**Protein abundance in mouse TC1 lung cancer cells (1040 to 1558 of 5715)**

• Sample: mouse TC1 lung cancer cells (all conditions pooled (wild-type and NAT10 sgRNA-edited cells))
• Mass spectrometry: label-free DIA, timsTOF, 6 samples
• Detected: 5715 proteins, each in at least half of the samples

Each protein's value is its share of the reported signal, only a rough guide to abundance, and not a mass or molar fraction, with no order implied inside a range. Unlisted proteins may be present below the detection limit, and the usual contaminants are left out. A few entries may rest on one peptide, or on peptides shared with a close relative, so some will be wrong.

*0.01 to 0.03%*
Gene,Protein
Aaas,Aladin
Aacs,Acetoacetyl-CoA synthetase
Abcc1,Multidrug resistance-associated protein 1
Acaa1a,"3-ketoacyl-CoA thiolase A, peroxisomal"
Acad9,"Complex I assembly factor ACAD9, mitochondrial"
Acads,"Short-chain specific acyl-CoA dehydrogenase, mitochondrial"
Acat1,"Acetyl-CoA acetyltransferase, mitochondrial"
Acot1,Acyl-coenzyme A thioesterase 1
Acyp1,Acylphosphatase-1
Adi1,Acireductone dioxygenase
Adk,Adenosine kinase
Adprh,ADP-ribosylhydrolase ARH1
Ahcyl1,S-adenosylhomocysteine hydrolase-like protein 1
Ahsa2,Activator of 90 kDa heat shock protein ATPase homolog 2
Alad,Delta-aminolevulinic acid dehydratase
Aldh9a1,4-trimethylaminobutyraldehyde dehydrogenase
Anapc1,Anaphase-promoting complex subunit 1
Anp32e,Acidic leucine-rich nuclear phosphoprotein 32 family member E
Ap2a1,AP-2 complex subunit alpha-1
Ap2a2,AP-2 complex subunit alpha-2
Ap2b1,AP-2 complex subunit beta
Ap2m1,AP-2 complex subunit mu
Ap2s1,AP-2 complex subunit sigma
Ap3b1,AP-3 complex subunit beta-1
Aqr,RNA helicase aquarius
Arfip1,Arfaptin-1
Arfip2,Arfaptin-2
Arhgap5,Rho GTPase-activating protein 5
Arhgdib,Rho GDP-dissociation inhibitor 2
Arhgef2,Rho guanine nucleotide exchange factor 2
Arl1,ADP-ribosylation factor-like protein 1
Arl2,ADP-ribosylation factor-like protein 2
Armc8,Armadillo repeat-containing protein 8
Arpc3,Actin-related protein 2/3 complex subunit 3
Arpc5l,Actin-related protein 2/3 complex subunit 5-like protein
Ascc3,Activating signal cointegrator 1 complex subunit 3
Asl,Argininosuccinate lyase
Atad3a,ATPase family AAA domain-containing protein 3A
Atl3,Atlastin-3
Atp5f1d,"ATP synthase F(1) complex subunit delta, mitochondrial"
Atp5f1e,"ATP synthase F(1) complex subunit epsilon, mitochondrial"
Atp6v0a1,V-type proton ATPase 116 kDa subunit a 1
Atp6v0c,V-type proton ATPase 16 kDa proteolipid subunit c
Atp6v1d,V-type proton ATPase subunit D
Atxn10,Ataxin-10
Atxn2l,Ataxin-2-like protein
Bag2,BAG family molecular chaperone regulator 2
Bax,Apoptosis regulator BAX
Blvra,Biliverdin reductase A
Blvrb,Flavin reductase (NADPH)
Bpnt1,"3'(2'),5'-bisphosphate nucleotidase 1"
Cab39,Calcium-binding protein 39
Cald1,Caldesmon 1
Camk1,Calcium/calmodulin-dependent protein kinase type 1
Capns1,Calpain small subunit 1
Capza1,F-actin-capping protein subunit alpha
Carnmt1,Carnosine N-methyltransferase
Cbr1,Carbonyl reductase [NADPH] 1
Cbr3,Carbonyl reductase [NADPH] 3
Ccdc124,Coiled-coil domain-containing protein 124
Ccdc93,Coiled-coil domain-containing protein 93
Cd47,Leukocyte surface antigen CD47
Cda,Cytidine deaminase
Cdipt,CDP-diacylglycerol--inositol 3-phosphatidyltransferase
Cdkal1,Threonylcarbamoyladenosine tRNA methylthiotransferase
Cdkn2a,Tumor suppressor ARF
Cebpz,CCAAT/enhancer binding protein zeta
Cfdp1,Craniofacial development protein 1
Cfl2,Cofilin-2
Chmp4b,Charged multivesicular body protein 4b
Cisd1,CDGSH iron-sulfur domain-containing protein 1
Ckap4,Cytoskeleton-associated protein 4
Ckap5,Cytoskeleton-associated protein 5
Clns1a,Methylosome subunit pICln
Cluh,Clustered mitochondria protein homolog
Cmpk1,UMP-CMP kinase
Cnot8,CCR4-NOT transcription complex subunit 8
Cnpy2,Protein canopy homolog 2
Colgalt1,Procollagen galactosyltransferase 1
Comt,Catechol O-methyltransferase
Cops3,COP9 signalosome complex subunit 3
Cops4,COP9 signalosome complex subunit 4
Cops5,COP9 signalosome complex subunit 5
Cops6,COP9 signalosome complex subunit 6
Cops8,COP9 signalosome complex subunit 8
Coro1b,Coronin-1B
Cox6b1,Cytochrome c oxidase subunit 6B1
Cpq,Carboxypeptidase Q
Cpsf6,Cleavage and polyadenylation specificity factor subunit 6
Crocc,Rootletin
Cryzl1,Quinone oxidoreductase-like protein 1
Csnk1a1,Casein kinase I isoform alpha
Csnk2a2,Casein kinase II subunit alpha'
Cstf2,Cleavage stimulation factor subunit 2
Cstf3,Cleavage stimulation factor subunit 3
Cth,Cystathionine gamma-lyase
Ctnnd1,Catenin delta-1
Ctps2,CTP synthase 2
Ctsd,Cathepsin D
Cttn,Src substrate cortactin
Cul1,Cullin-1
Cul3,Cullin-3
Cyp51a1,Lanosterol 14-alpha demethylase
Dazap1,DAZ-associated protein 1
Dcakd,Dephospho-CoA kinase domain-containing protein
Dcps,m7GpppX diphosphatase
Dctn5,Dynactin subunit 5
Ddr2,Discoidin domain-containing receptor 2
Ddx10,Probable ATP-dependent RNA helicase DDX10
Ddx27,Probable ATP-dependent RNA helicase DDX27
Ddx28,Probable ATP-dependent RNA helicase DDX28
Ddx39a,ATP-dependent RNA helicase DDX39A
Ddx46,Probable ATP-dependent RNA helicase DDX46
Ddx47,Probable ATP-dependent RNA helicase DDX47
Ddx54,ATP-dependent RNA helicase DDX54
Decr1,"2,4-dienoyl-CoA reductase [(3E)-enoyl-CoA-producing], mitochondrial"
Dhrs1,Dehydrogenase/reductase SDR family member 1
Dhx36,ATP-dependent DNA/RNA helicase DHX36
Dnajb11,DnaJ homolog subfamily B member 11
Dnajc7,DnaJ homolog subfamily C member 7
Dnajc8,DnaJ homolog subfamily C member 8
Dnm1l,Dynamin-1-like protein
Dnm2,Dynamin-2
Dnmt1,DNA (cytosine-5)-methyltransferase 1
Dnpep,Aspartyl aminopeptidase
Drg1,Developmentally-regulated GTP-binding protein 1
Drg2,Developmentally-regulated GTP-binding protein 2
Dusp3,Dual specificity protein phosphatase 3
Dynlrb1,Dynein light chain roadblock-type 1
Ebna1bp2,Probable rRNA-processing protein EBP2
Eci1,"Enoyl-CoA delta isomerase 1, mitochondrial"
Ecpas,Proteasome adapter and scaffold protein ECM29
Edf1,Endothelial differentiation-related factor 1
Eef1e1,Eukaryotic translation elongation factor 1 epsilon-1
Eif1,Eukaryotic translation initiation factor 1
Eif1ax,"Eukaryotic translation initiation factor 1A, X-chromosomal"
Eif3h,Eukaryotic translation initiation factor 3 subunit H
Eif4b,Eukaryotic translation initiation factor 4B
Eif4g2,Eukaryotic translation initiation factor 4 gamma 2
Elmo2,Engulfment and cell motility protein 2
Elp3,Elongator complex protein 3
Epha2,Ephrin type-A receptor 2
Ephx1,Epoxide hydrolase 1
Erp29,Endoplasmic reticulum resident protein 29
Erp44,Endoplasmic reticulum resident protein 44
Exosc1,Exosome complex component CSL4
Exosc4,Exosome complex component RRP41
Exosc5,Exosome complex component RRP46
Exosc7,Exosome complex exonuclease RRP42
Exosc8,Exosome complex component RRP43
Exosc9,Exosome complex component RRP45
FAM120A,Constitutive coactivator of PPAR-gamma-like protein 1
Fam3c,Protein FAM3C
Fau,Ubiquitin-like FUBI-ribosomal protein eS30 fusion protein
Fdxr,"NADPH:adrenodoxin oxidoreductase, mitochondrial"
Fkbp11,Peptidyl-prolyl cis-trans isomerase FKBP11
Fkbp5,Peptidyl-prolyl cis-trans isomerase FKBP5
Fubp3,Far upstream element (FUSE) binding protein 3
Galnt7,N-acetylgalactosaminyltransferase 7
Gdi1,Rab GDP dissociation inhibitor alpha
Get3,ATPase GET3
Gfm2,"Ribosome-releasing factor 2, mitochondrial"
Gfpt1,Glutamine--fructose-6-phosphate aminotransferase [isomerizing] 1
Gfus,GDP-L-fucose synthase
Glod4,Glyoxalase domain-containing protein 4
Gnai2,Guanine nucleotide-binding protein G(i) subunit alpha-2
Gosr1,Golgi SNAP receptor complex member 1
Gpaa1,GPI-anchor transamidase component GPAA1
Gpt2,Alanine aminotransferase 2
Gpx4,Phospholipid hydroperoxide glutathione peroxidase GPX4
Grpel1,"GrpE protein homolog 1, mitochondrial"
Grwd1,Glutamate-rich WD repeat-containing protein 1
Gtf2f2,General transcription factor IIF subunit 2
Gtf3c1,General transcription factor 3C polypeptide 1
Gtpbp4,GTP-binding protein 4
Gyg1,Glycogenin-1
H1-2,Histone H1.2
H2-K1,"H-2 class I histocompatibility antigen, K-B alpha chain"
Hadh,"Hydroxyacyl-coenzyme A dehydrogenase, mitochondrial"
Hadhb,"Trifunctional enzyme subunit beta, mitochondrial"
Hcfc1,Host cell factor 1
Hdac2,Histone deacetylase 2
Heatr5a,HEAT repeat-containing protein 5A
Hgs,Hepatocyte growth factor-regulated tyrosine kinase substrate
Hibadh,"3-hydroxyisobutyrate dehydrogenase, mitochondrial"
Higd1a,"HIG1 domain family member 1A, mitochondrial"
Hmgb3,High mobility group protein B3
Hmgn2,Non-histone chromosomal protein HMG-17
Hmox1,Heme oxygenase 1
Hnrnpdl,Heterogeneous nuclear ribonucleoprotein D-like
Hnrnph2,Heterogeneous nuclear ribonucleoprotein H2
Hprt1,Hypoxanthine-guanine phosphoribosyltransferase
Hspa14,Heat shock 70 kDa protein 14
Huwe1,E3 ubiquitin-protein ligase HUWE1
Iars2,"Isoleucine--tRNA ligase, mitochondrial"
Idh1,Isocitrate dehydrogenase [NADP] cytoplasmic
Idh3g,"Isocitrate dehydrogenase [NAD] subunit gamma 1, mitochondrial"
Idi1,Isopentenyl-diphosphate Delta-isomerase 1
Igf2bp1,Insulin-like growth factor 2 mRNA-binding protein 1
Igf2r,Cation-independent mannose-6-phosphate receptor
Imp3,U3 small nucleolar ribonucleoprotein protein IMP3
Ipo4,Importin-4
Itga3,Integrin alpha-3
Itpa,Inosine triphosphate pyrophosphatase
Itpr3,"Inositol 1,4,5-trisphosphate-gated calcium channel ITPR3"
Kbtbd2,Kelch repeat and BTB domain-containing protein 2
Kgd4,Alpha-ketoglutarate dehydrogenase component 4
Kif2a,Kinesin-like protein KIF2A
Kif5b,Kinesin-1 heavy chain
Klc1,Kinesin light chain
Kpna2,Importin subunit alpha-1
Kpna3,Importin subunit alpha-4
Kpna6,Importin subunit alpha-7
Lamc1,"Laminin, gamma 1"
Larp1,La-related protein 1
Larp4,La-related protein 4
Larp7,La-related protein 7
Ldhb,L-lactate dehydrogenase B chain
Lgmn,Legumain
Lin7c,Protein lin-7 homolog C
Lmnb1,Lamin-B1
Lrrc47,Leucine-rich repeat-containing protein 47
Lrrfip2,Leucine-rich repeat flightless-interacting protein 2
Lsg1,Large subunit GTPase 1 homolog
Lsm2,U6 snRNA-associated Sm-like protein LSm2
Lta4h,Leukotriene A-4 hydrolase
Luc7l2,Putative RNA-binding protein Luc7-like 2
Luc7l3,Luc7-like protein 3
Lypla1,Acyl-protein thioesterase 1
Lzic,Protein LZIC
Macf1,Microtubule-actin crosslinking factor 1
Mad2l1,Mitotic spindle assembly checkpoint protein MAD2A
Man2a1,Alpha-mannosidase 2
Maoa,Amine oxidase [flavin-containing] A
Map1lc3a,Microtubule-associated protein 1 light chain 3 alpha
Map1s,Microtubule-associated protein 1S
Map2k1,Dual specificity mitogen-activated protein kinase kinase 1
Map2k2,Dual specificity mitogen-activated protein kinase kinase 2
Map2k6,Dual specificity mitogen-activated protein kinase kinase 6
Mapk14,Mitogen-activated protein kinase 14
Mapk3,Mitogen-activated protein kinase 3
Mapk9,Mitogen-activated protein kinase 9
Mapre1,Microtubule-associated protein RP/EB family member 1
Marcks,Myristoylated alanine-rich C-kinase substrate
Mdc1,Mediator of DNA damage checkpoint protein 1
Mdn1,Midasin
Me1,NADP-dependent malic enzyme
Memo1,Protein MEMO1
Metap1,Methionine aminopeptidase 1
Metap2,Methionine aminopeptidase 2
Mgmt,Methylated-DNA--protein-cysteine methyltransferase
Mmp14,Matrix metalloproteinase-14
Mms19,MMS19 nucleotide excision repair protein homolog
Mogs,Mannosyl-oligosaccharide glucosidase
Mri1,Methylthioribose-1-phosphate isomerase
Mrpl15,Large ribosomal subunit protein uL15m
Mrpl19,Large ribosomal subunit protein bL19m
Mrps12,Small ribosomal subunit protein uS12m
Mrps18a,Large ribosomal subunit protein mL66
Mrps26,Small ribosomal subunit protein mS26
Mrps30,Large ribosomal subunit protein mL65
Mrps7,Small ribosomal subunit protein uS7m
Msrb3,"Methionine-R-sulfoxide reductase B3, mitochondrial"
Mta2,Metastasis-associated protein MTA2
Mtco2,Cytochrome c oxidase subunit 2
Mthfd2,"Bifunctional methylenetetrahydrofolate dehydrogenase/cyclohydrolase, mitochondrial"
Mtrex,Exosome RNA helicase MTR4
Myg1,MYG1 exonuclease
Myl6,Myosin light polypeptide 6
Myl9,Myosin regulatory light polypeptide 9
Myo1b,Unconventional myosin-Ib
Myo1c,Unconventional myosin-Ic
Myo5a,Unconventional myosin-Va
Naa10,N-alpha-acetyltransferase 10
Naa25,"N-alpha-acetyltransferase 25, NatB auxiliary subunit"
Nat10,RNA cytidine acetyltransferase
Naxe,NAD(P)H-hydrate epimerase
Ncapg,"Non-SMC condensin I complex, subunit G"
Ncbp1,Nuclear cap-binding protein subunit 1
Ncstn,Nicastrin
Ndufa5,NADH dehydrogenase [ubiquinone] 1 alpha subcomplex subunit 5
Ndufa9,"NADH dehydrogenase [ubiquinone] 1 alpha subcomplex subunit 9, mitochondrial"
Ndufs1,"NADH-ubiquinone oxidoreductase 75 kDa subunit, mitochondrial"
Ndufs2,"NADH dehydrogenase [ubiquinone] iron-sulfur protein 2, mitochondrial"
Nedd4l,E3 ubiquitin-protein ligase NEDD4-like
Nfu1,"NFU1 iron-sulfur cluster scaffold homolog, mitochondrial"
Ngdn,Neuroguidin
Nid1,Nidogen-1
Nif3l1,NIF3-like protein 1
Nifk,MKI67 FHA domain-interacting nucleolar phosphoprotein
Nisch,Nischarin
Nln,"Neurolysin, mitochondrial"
Nmt2,Glycylpeptide N-tetradecanoyltransferase 2
Nob1,RNA-binding protein NOB1
Nol7,U3 small nucleolar RNA-associated protein NOL7
Nomo1,BOS complex subunit NOMO1
Nop10,H/ACA ribonucleoprotein complex subunit 3
Nop14,Nucleolar protein 14
Nup205,Nucleoporin 205
Nup37,Nucleoporin Nup37
Nutf2,Nuclear transport factor 2
Obsl1,Obscurin-like protein 1
Oga,Protein O-GlcNAcase
Ogdhl,oxoglutarate dehydrogenase (succinyl-transferring)
Ogt,UDP-N-acetylglucosamine--peptide N-acetylglucosaminyltransferase 110 kDa subunit
Opa1,"Dynamin-like GTPase OPA1, mitochondrial"
Osbpl2,Oxysterol-binding protein-related protein 2
Osbpl9,Oxysterol-binding protein-related protein 9
P4ha1,Prolyl 4-hydroxylase subunit alpha-1
P4ha2,Prolyl 4-hydroxylase subunit alpha-2
Pabpn1,Polyadenylate-binding protein 2
Pacsin2,Protein kinase C and casein kinase substrate in neurons protein 2
Pafah1b2,Platelet-activating factor acetylhydrolase IB subunit alpha2
Pak2,Serine/threonine-protein kinase PAK 2
Palld,Palladin
Papss1,Bifunctional 3'-phosphoadenosine 5'-phosphosulfate synthase 1
Pbdc1,Protein PBDC1
Pbrm1,Protein polybromo-1
Pdap1,28 kDa heat- and acid-stable phosphoprotein
Pdcd11,Protein RRP5 homolog
Pdcd6,Programmed cell death protein 6
Pdhb,"Pyruvate dehydrogenase E1 component subunit beta, mitochondrial"
Pdlim1,PDZ and LIM domain protein 1
Pdxdc1,Pyridoxal-dependent decarboxylase domain-containing protein 1
Pes1,Pescadillo homolog
Pfn2,Profilin-2
Pgm5,Phosphoglucomutase-like protein 5
Pgp,Glycerol-3-phosphate phosphatase
Pgrmc2,Membrane-associated progesterone receptor component 2
Phf5a,PHD finger-like domain-containing protein 5A
Phip,PH-interacting protein
Picalm,Phosphatidylinositol-binding clathrin assembly protein
Pigk,GPI-anchor transamidase
Pin1,Peptidyl-prolyl cis-trans isomerase NIMA-interacting 1
Pitpna,Phosphatidylinositol transfer protein alpha isoform
Pla2g4a,Cytosolic phospholipase A2
Plod3,Multifunctional procollagen lysine hydroxylase and glycosyltransferase LH3
Plrg1,Pleiotropic regulator 1
Pmm2,Phosphomannomutase 2
Pmpca,Mitochondrial-processing peptidase subunit alpha
Pmpcb,Mitochondrial-processing peptidase subunit beta
Pnp,Purine nucleoside phosphorylase
Poldip3,Polymerase delta-interacting protein 3
Polr2c,DNA-directed RNA polymerase II subunit RPB3
Polr2e,"DNA-directed RNA polymerases I, II, and III subunit RPABC1"
Ppme1,Protein phosphatase methylesterase 1
Ppp1cb,Serine/threonine-protein phosphatase PP1-beta catalytic subunit
Ppp1cc,Serine/threonine-protein phosphatase PP1-gamma catalytic subunit
Ppp1r7,Protein phosphatase 1 regulatory subunit 7
Ppp4r3a,Serine/threonine-protein phosphatase 4 regulatory subunit 3A
Ppp4r3b,Serine/threonine-protein phosphatase 4 regulatory subunit 3B
Prkar2b,cAMP-dependent protein kinase type II-beta regulatory subunit
Prmt3,Protein arginine N-methyltransferase 3
Prmt5,Protein arginine N-methyltransferase 5
Prpf3,U4/U6 small nuclear ribonucleoprotein Prp3
Prpf31,U4/U6 small nuclear ribonucleoprotein Prp31
Prpf4,U4/U6 small nuclear ribonucleoprotein Prp4
Prpf40a,Pre-mRNA-processing factor 40 homolog A
Prpf6,Pre-mRNA-processing factor 6
Prss3b,trypsin
Psap,Prosaposin
Psmc6,26S proteasome regulatory subunit 10B
Psme1,Proteasome activator complex subunit 1
Psmg1,Proteasome assembly chaperone 1
Pspc1,Paraspeckle component 1
Ptges,Prostaglandin E synthase
Ptgfrn,Prostaglandin F2 receptor negative regulator
Ptpn9,Tyrosine-protein phosphatase non-receptor type 9
Pum3,Pumilio homolog 3
Pus1,Pseudouridylate synthase 1 homolog
Pwp2,Periodic tryptophan protein 2 homolog
Pycr3,Pyrroline-5-carboxylate reductase 3
Rab1a,Ras-related protein Rab-1A
Rab9a,Ras-related protein Rab-9A
Rad50,DNA repair protein RAD50
Ranbp2,E3 SUMO-protein ligase RanBP2
Ranbp3,Ran-binding protein 3
Rap1a,Ras-related protein Rap-1A
Rap1gds1,Rap1 GTPase-GDP dissociation stimulator 1
Rbbp4,Histone-binding protein RBBP4
Rbm25,RNA-binding protein 25
Rbpj,Recombining binding protein suppressor of hairless
Rhob,Rho-related GTP-binding protein RhoB
Rnf20,E3 ubiquitin-protein ligase BRE1A
RO60,RNA-binding protein Ro60
Rpp30,Ribonuclease P protein subunit p30
Rraga,Ras-related GTP-binding protein A
Rragc,Ras-related GTP-binding protein C
Rras2,Ras-related protein R-Ras2
Rrp9,U3 small nucleolar RNA-interacting protein 2
Rtf1,RNA polymerase-associated protein RTF1 homolog
S100a11,Protein S100-A11
Sacm1l,Phosphatidylinositol-3-phosphatase SAC1
Sae1,SUMO-activating enzyme subunit 1
Samhd1,Deoxynucleoside triphosphate triphosphohydrolase SAMHD1
Sap18,Histone deacetylase complex subunit SAP18
Sbds,Ribosome maturation protein SBDS
Sbno1,Protein strawberry notch homolog 1
Sco2,"Protein SCO2 homolog, mitochondrial"
Scpep1,Retinoid-inducible serine carboxypeptidase
Sdf2,Stromal cell-derived factor 2
Sec22b,Vesicle-trafficking protein SEC22b
Sec23a,Protein transport protein Sec23A
Sec23ip,Sec23 interacting protein
Sec24c,"Sec24 related gene family, member C (S. cerevisiae)"
Sec63,Translocation protein SEC63 homolog
Seh1l,Nucleoporin SEH1
Septin8,Septin-8
Septin9,Septin-9
Sf1,Splicing factor 1
Sf3a3,Splicing factor 3A subunit 3
Sf3b2,Splicing factor 3B subunit 2
Sf3b5,Splicing factor 3B subunit 5
Sgpl1,Sphingosine-1-phosphate lyase 1
Sgta,Small glutamine-rich tetratricopeptide repeat-containing protein alpha
Sh3bgrl,Adapter Sh3bgrl
Sh3kbp1,SH3 domain-containing kinase-binding protein 1
Shmt1,"Serine hydroxymethyltransferase, cytosolic"
Sin3a,Paired amphipathic helix protein Sin3a
Slc16a1,Monocarboxylate transporter 1
Slc25a10,Mitochondrial dicarboxylate carrier
Slc25a11,Mitochondrial 2-oxoglutarate/malate carrier protein
Slc25a32,Solute carrier family 25 member 32
Slc2a1,"Solute carrier family 2, facilitated glucose transporter member 1"
Slmap,Sarcolemmal membrane-associated protein
Smarcc1,SWI/SNF complex subunit SMARCC1
Smarcd2,SWI/SNF-related matrix-associated actin-dependent regulator of chromatin subfamily D member 2
Smc2,Structural maintenance of chromosomes protein 2
Smc3,Structural maintenance of chromosomes protein 3
Smu1,WD40 repeat-containing protein SMU1
Smyd5,Protein-lysine N-trimethyltransferase SMYD5
Snf8,Vacuolar-sorting protein SNF8
Snrnp40,U5 small nuclear ribonucleoprotein 40 kDa protein
Snrpa,U1 small nuclear ribonucleoprotein A
Snrpb2,U2 small nuclear ribonucleoprotein B''
Snx5,Sorting nexin-5
Snx9,Sorting nexin-9
Soat1,Sterol O-acyltransferase 1
Sord,Sorbitol dehydrogenase
Sparc,SPARC
Spcs1,Signal peptidase complex subunit 1
Spcs2,Signal peptidase complex subunit 2
Specc1,Cytospin-B
Spryd7,SPRY domain-containing protein 7
Sptan1,"Spectrin alpha chain, non-erythrocytic 1"
Sri,Sorcin
Srp54,Signal recognition particle subunit SRP54
Srp72,Signal recognition particle subunit SRP72
Srsf10,Serine/arginine-rich splicing factor 10
Ssr3,Translocon-associated protein subunit gamma
Stambp,STAM-binding protein
Stx12,Syntaxin-12
Suclg2,"Succinate--CoA ligase [GDP-forming] subunit beta, mitochondrial"
Sumo1,Small ubiquitin-related modifier 1
Supt6h,Transcription elongation factor SPT6
Syne1,Nesprin-1
Tapbp,Tapasin
Tasor,Protein TASOR
Tbcb,Tubulin-folding cofactor B
Tbcc,Tubulin-specific chaperone C
Tbl3,Transducin beta-like protein 3
Tcea1,Transcription elongation factor A protein 1
Tecr,Very-long-chain enoyl-CoA reductase
Tfg,TFG protein
Thrap3,Thyroid hormone receptor-associated protein 3
Timm44,Mitochondrial import inner membrane translocase subunit TIM44
Tmed5,Transmembrane emp24 domain-containing protein 5
Tmed7,Transmembrane p24 trafficking protein 7
Tmed9,Transmembrane emp24 domain-containing protein 9
Tmem126a,Transmembrane protein 126A
Tmem258,Dolichyl-diphosphooligosaccharide--protein glycosyltransferase subunit TMEM258
Tmem263,Transmembrane protein 263
Tmlhe,"Trimethyllysine dioxygenase, mitochondrial"
Tomm22,Mitochondrial import receptor subunit TOM22 homolog
Tomm34,Mitochondrial import receptor subunit TOM34
Top2b,DNA topoisomerase 2-beta
Tpd52l2,Tumor protein D54
Tpr,Nucleoprotein TPR
Tra2a,Transformer-2 protein homolog alpha
Trnt1,"CCA tRNA nucleotidyltransferase 1, mitochondrial"
Tsr1,Pre-rRNA-processing protein TSR1 homolog
Ttc13,Tetratricopeptide repeat domain 13
Tti1,TELO2-interacting protein 1 homolog
Twf1,Twinfilin-1
Txndc17,Thioredoxin domain-containing protein 17
U2surp,U2 snRNP-associated SURP motif-containing protein
Uba2,SUMO-activating enzyme subunit 2
Uba6,Ubiquitin-like modifier-activating enzyme 6
Ube2m,NEDD8-conjugating enzyme Ubc12
Ube2z,Ubiquitin-conjugating enzyme E2 Z
Ubr4,E3 ubiquitin-protein ligase UBR4
Ubtf,"Upstream binding transcription factor, RNA polymerase I"
Uchl5,Ubiquitin carboxyl-terminal hydrolase isozyme L5
Ufd1,Ubiquitin recognition factor in ER-associated degradation protein 1
Uggt1,UDP-glucose:glycoprotein glucosyltransferase 1
Uqcrb,Cytochrome b-c1 complex subunit 7
Uso1,General vesicular transport factor p115
Usp10,Ubiquitin carboxyl-terminal hydrolase 10
Usp47,Ubiquitin carboxyl-terminal hydrolase 47
Usp7,Ubiquitin carboxyl-terminal hydrolase 7
Utp15,U3 small nucleolar RNA-associated protein 15 homolog
Utp18,U3 small nucleolar RNA-associated protein 18 homolog
Utp20,Small subunit processome component 20 homolog
Utp4,U3 small nucleolar RNA-associated protein 4 homolog
Vapb,Vesicle-associated membrane protein-associated protein B
Vasp,Vasodilator-stimulated phosphoprotein
Vbp1,Prefoldin subunit 3
Vma21,Vacuolar ATPase assembly integral membrane protein Vma21
Wdhd1,WD repeat and HMG-box DNA-binding protein 1
Wdr3,WD repeat-containing protein 3
Wdr36,WD repeat domain 36
Wdr46,WD repeat-containing protein 46
Xpnpep1,"X-prolyl aminopeptidase (aminopeptidase P) 1, soluble"
Xpo5,Exportin-5
Xpo7,Exportin-7
Ybx3,Y-box-binding protein 3
Yes1,Tyrosine-protein kinase Yes
Ylpm1,YLP motif containing 1
Zmpste24,CAAX prenyl protease 1 homolog